## Polar metabolites and lipids in liver of ad libitum-fed wild-type mice (HILIC, negative ion mode)

Livers from freely fed adult wild-type mice were extracted in cold methanol, acetonitrile and water and analysed by hydrophilic-interaction liquid chromatography and mass spectrometry in negative ion mode. This group is the baseline for a study of how intermittent fasting remodels the liver.

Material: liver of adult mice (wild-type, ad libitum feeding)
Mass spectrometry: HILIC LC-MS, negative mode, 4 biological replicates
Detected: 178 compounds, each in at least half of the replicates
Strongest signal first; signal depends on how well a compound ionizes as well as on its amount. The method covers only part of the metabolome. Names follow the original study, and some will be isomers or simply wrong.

Lactic acid
Glutathione
Succinic acid
Uridine
Glutamine
Xanthine
Glucose
LPC 16:0
Inosine
Hypoxanthine
AMP
Glycerol phosphate
Taurocholic acid
LPC 18:0
Glutamic acid
PC 16:0_18:2
Taurine
Uracil
PC 16:0_20:4
PC 16:0_22:6
PE 38:6
Allantoin
Methylsuccinic acid
Mannose
3-Hydroxybutyric acid
Histidine
ADP-ribose
Threonine
LPC 18:1
UMP
2-Hydroxy-3-methylbutyric acid
Phosphoric acid
PI 38:4
LPC 18:2
Aspartic acid
2-Hydroxyisobutyric acid
LPE 16:0
N-Isobutyrylglycine
LPC 20:4
Taurodeoxycholic acid
PE 36:4
Glucose 6-phosphate
Ribose 1-phosphate
Pyruvic acid
Pantothenic acid
UDP-N-acetylglucosamine
Isovalerylglycine
Hypotaurine
PE 38:4
IMP
Threonic acid
LPE 18:1
Serine
LPE 18:0
Fructose 1-phosphate
Maltose
Glutathione disulfide
PE 40:7
GMP
Cholesterol sulfate
LPE 20:4
PS 18:0_20:4
PS 18:0_22:6
SM 34:1;O2
Alanine
PC 34:3
PE 34:2
N-Acetylhistidine
PC 40:7
4-Hydroxyphenyllactic acid
UDP-glucose
Methylmalonic acid
LPC 22:6
Indoxyl sulfate
N-Acetylmethionine
PI 36:4
Asparagine
Ophthalmic acid
Glucose 1-phosphate
PC 18:0_22:6
Mannitol
Xanthosine
N-Acetylleucine
N-Methylglutamic acid
LPE 22:6
Dehydroascorbic acid
Phosphoethanolamine
Phenylacetylglycine
Arabitol
Maleic acid
PI 38:5
2-Ethyl-2-hydroxybutyric acid
PC 36:5
Adenine
Glucuronic acid
Itaconic acid
NAD+
LPC 17:0
PS 16:0_20:4
PI 34:2
Ser-Ser
S-Adenosylhomocysteine
Ser-Thr
LPE 18:2
LPC 16:1
Adipic acid
Hexanoylglycine
5-Methyluridine
Ergothioneine
PC 32:0
Maltotriose
Coenzyme A
PC 32:1
PC 40:8
N-Glycolylneuraminic acid
Adenosine
Cholic acid
trans-4-Hydroxyproline
4-Pyridoxic acid
PE 38:7
Pyroglutamic acid
Ala-Gln
2'-Deoxyuridine
PE 36:5
PE 36:2
gamma-Glutamylcysteine
Ethylmalonic acid
Ribulose 5-phosphate
Maltotetraose
N-Acetylalanine
Ala-Ser
Ala-Ala
Gulonic acid 1,4-lactone
Phosphoenolpyruvic acid
CDP-ethanolamine
PE 40:8
PE P-36:4
Thymidine
Dephospho-CoA
Valyl-Threonine
Citric acid
Gly-Met
gamma-Glutamylleucine
N-Acetylphenylalanine
Citrulline
Alanyl-lysine
Carnosine
CMP
Thr-His
LPG 18:1
FAD
3-Oxocholic acid
Guanidinosuccinic acid
2-Ketogluconic acid
PG 40:8
N-Acetylglucosaminitol
Leucine
N-Acetylneuraminic acid
Saccharopine
GDP-mannose
Val-Ser
Ser-Asn
Pseudouridine
N-Acetylgalactosaminitol
alpha-Muricholic acid
LPE 16:1
Isoleucine
Ser-Gly
Glycocholic acid
N-Acetylglutamic acid
Indolelactic acid
Galactosamine 1-phosphate
N-Acetylglucosaminylasparagine
3-Phenyllactic acid
Lysine
Cystathionine
UDP-glucuronic acid
Daidzein